**Small molecules identified in female mouse spleen by untargeted LC-MS/MS**

Spleens were removed from adult female mice given one intraperitoneal injection of ampicillin, vancomycin or saline and sampled one or six days later. Methanol extracts of homogenised tissue were analysed by reversed-phase LC-MS/MS in positive mode, and compounds were identified by spectral library matching. The list combines all groups.

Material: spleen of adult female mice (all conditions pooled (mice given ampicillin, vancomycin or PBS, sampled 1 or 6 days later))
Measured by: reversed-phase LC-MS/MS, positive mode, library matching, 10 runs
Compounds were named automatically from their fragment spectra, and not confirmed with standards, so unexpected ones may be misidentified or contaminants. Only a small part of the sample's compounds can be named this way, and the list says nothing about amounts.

Molecule	Runs seen in
Arginine	10/10
Ergothioneine	10/10
Glutamic acid	10/10
Pantothenic acid	10/10
Phosphocholine	10/10
Spermine	10/10
N6-Succinyladenosine	8/10
gamma-Glutamylmethionine	7/10
Spermidine	7/10
Asp-Phe	6/10
Histidine	6/10
Taurine	6/10
Glu-Tyr	5/10
Glycerophosphocholine	4/10
Cystine	3/10
Serylphenylalanine	3/10
Thr-Phe	3/10
CDP-choline	2/10
Methionine	2/10
N-Acetylmethionine	2/10

Spermine and spermidine, polyamines associated with proliferating lymphocytes, were identified often, along with several dipeptides. The spleen filters and stores blood, so red-cell metabolites such as ergothioneine are expected.